== Cricetulus griseus I79_026091 (Pigment epithelium-derived factor) [G3IQ06] ==

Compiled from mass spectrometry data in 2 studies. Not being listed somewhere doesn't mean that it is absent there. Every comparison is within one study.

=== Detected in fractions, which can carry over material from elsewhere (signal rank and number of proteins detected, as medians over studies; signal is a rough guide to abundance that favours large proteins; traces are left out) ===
- CHO cells, culture medium	rank 48 of 1400 (1 study)

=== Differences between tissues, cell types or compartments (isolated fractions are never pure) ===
- small extracellular vesicles vs microvesicles, logarithmic phase [Cricetulus griseus CHO-K1 cells]: quantified only in EV log phase (n=2)
- small extracellular vesicles vs microvesicles, late death phase [Cricetulus griseus CHO-K1 cells]: quantified only in EV late death (n=2)